**Arabidopsis thaliana CPN60B1, Chaperonin 60 subunit beta 1, chloroplastic [P21240]**

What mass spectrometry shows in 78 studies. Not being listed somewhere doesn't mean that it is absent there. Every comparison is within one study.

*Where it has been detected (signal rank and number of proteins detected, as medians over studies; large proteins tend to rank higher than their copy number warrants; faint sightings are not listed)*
seedling [no. 34 of 3800 (20 studies, middle half 19 to 140)]
rosette [no. 34 of 2500 (5 studies, 5 to 250)]
seedling (Arabidopsis thaliana with Actinacidiphila cocklensis) [no. 34 of 2400 (1 study)]
seedling (Arabidopsis thaliana with Actinacidiphila bryophytorum) [no. 34 of 2400 (1 study)]
leaf [no. 46 of 2600 (14 studies, middle half 32 to 98)]
cell suspension culture [no. 72 of 4800 (1 study)]
shoot [no. 84 of 4100 (6 studies, 36 to 180)]
leaf epidermis (Arabidopsis thaliana with Fusarium graminearum) [no. 120 of 3600 (1 study)]
leaf epidermis [no. 140 of 3700 (1 study)]
root [no. 380 of 6600 (5 studies, 360 to 820)]
whole plant [no. 400 of 4600 (5 studies, 30 to 600)]
seed [no. 410 of 4600 (2 studies, 250 to 580)]
dry seed [no. 420 of 2800 (1 study)]
embryo [no. 680 of 1900 (1 study)]
cultured cells [no. 1200 of 3500 (3 studies, 320 to 1500)]
mature pollen [no. 2200 of 3700 (1 study)]

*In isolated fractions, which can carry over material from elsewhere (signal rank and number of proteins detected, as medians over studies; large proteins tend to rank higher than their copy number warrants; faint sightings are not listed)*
leaf, membranes [no. 17 of 2600 (1 study)]
cotyledon, soluble fraction [no. 19 of 1800 (1 study)]
leaf, ammonium sulfate fraction [no. 17 of 1300 (1 study)]
seedling, heat-stable proteome [no. 23 of 650 (1 study)]
leaf, chloroplasts [no. 35 of 1400 (1 study)]
leaf nuclei, nuclear extract [no. 57 of 1600 (1 study)]
leaf, apoplastic fluid [no. 65 of 1300 (1 study)]
leaf apoplast, apoplastic fluid (Arabidopsis thaliana with Albugo laibachii) [no. 92 of 2000 (1 study)]
hypocotyl, cytosol [no. 120 of 2900 (1 study)]
leaf, cell wall [no. 120 of 2300 (1 study)]
germinating seed, heat-stable proteome [no. 62 of 490 (1 study)]
leaf apoplast, apoplastic fluid (Arabidopsis thaliana with Albugo candida) [no. 130 of 2000 (1 study)]
chloroplasts [no. 140 of 2000 (2 studies, 71 to 200)]
leaf apoplast, apoplastic fluid [no. 130 of 1400 (2 studies, 62 to 190)]
leaf, Golgi apparatus [no. 97 of 730 (1 study)]
inflorescence, nuclei-enriched extract [no. 210 of 3200 (1 study)]
hypocotyl, membranes [no. 180 of 910 (1 study)]
leaf, thylakoid membranes [no. 250 of 1100 (1 study)]
shoot, thylakoids [no. 690 of 2600 (1 study)]

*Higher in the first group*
YFP-AFP2 overexpression vs Col-0 wild type [dry seeds of Arabidopsis thaliana]: 1.6x (n=3)
YFP-AFP2 overexpression vs dwa1 dwa2 double mutant, both in dwa1 dwa2 background [dry seeds of Arabidopsis thaliana]: 2.1x (n=3)
top1top2 double knockout vs wild type Col-0 [endogenous peptides extracted from leaves of 6-week-old Arabidopsis thaliana plants]: 3.9x (n=3)
G. diazotrophicus PAL5 volatiles (21 days) vs no volatiles [roots of Arabidopsis thaliana seedlings]: 1.7x (n=3)
26 h vs 6 h after imbibition [seeds of Arabidopsis thaliana Col-0]: 2.6x (n=3)
48 h vs 26 h after imbibition [seeds of Arabidopsis thaliana Col-0]: 2.8x (n=3)
72 h vs 48 h after imbibition [seeds of Arabidopsis thaliana Col-0]: 1.7x (n=3)
clpc1 mutant vs wild type [seedlings of Arabidopsis thaliana Col-0]: 1.7x (n=3)
12 h white light vs 0 h (etiolated) [whole seedlings of Arabidopsis thaliana Col-0 grown 3 days in the dark]: 1.5x (n=3)
24 h white light vs 0 h (etiolated) [whole seedlings of Arabidopsis thaliana Col-0 grown 3 days in the dark]: 2.6x (n=3)
48 h white light vs 0 h (etiolated) [whole seedlings of Arabidopsis thaliana Col-0 grown 3 days in the dark]: 3x (n=3)
72 h white light vs 0 h (etiolated) [whole seedlings of Arabidopsis thaliana Col-0 grown 3 days in the dark]: 3.4x (n=3)
96 h white light vs 0 h (etiolated) [whole seedlings of Arabidopsis thaliana Col-0 grown 3 days in the dark]: 3.6x (n=3)

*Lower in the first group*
lincomycin vs untreated, in Col-0 [6-day-old Arabidopsis thaliana Col-0 seedlings]: 3x (n=3)
lincomycin vs untreated, in gun1-102 mutant [6-day-old Arabidopsis thaliana gun1-102 mutant seedlings]: 2.8x (n=3)
nitrogen starvation vs control with nitrogen [Arabidopsis thaliana Col-0 plants]: 2.5x (n=4)
nitrogen starvation vs control with nitrogen, in atg5 knockout [Arabidopsis thaliana plants]: 3.3x (n=4)
nitrogen starvation vs control with nitrogen, in atg7 knockout [Arabidopsis thaliana plants]: 2.8x (n=4)
nitrogen starvation vs control with nitrogen, in atg8 nine-gene mutant [Arabidopsis thaliana plants]: 2.8x (n=4)

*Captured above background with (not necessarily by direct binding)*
SAG101-YFP pull-down vs YFP alone [GFP-trap pull-downs from rosette leaves of Arabidopsis thaliana 6 h after Pf0-1 avrRps4 infiltration]: 8.2x (n=4)
SWP73B-YFP pull-down vs YFP-only control [anti-GFP pull-downs from three-week-old Arabidopsis thaliana plants]: 2.1x (n=6)
ACINUS ΔRSB-TurboID pull-down vs YFP-TurboID control [streptavidin pull-downs from biotin-treated Arabidopsis thaliana seedlings expressing TurboID fusions]: 2.1x (n=3)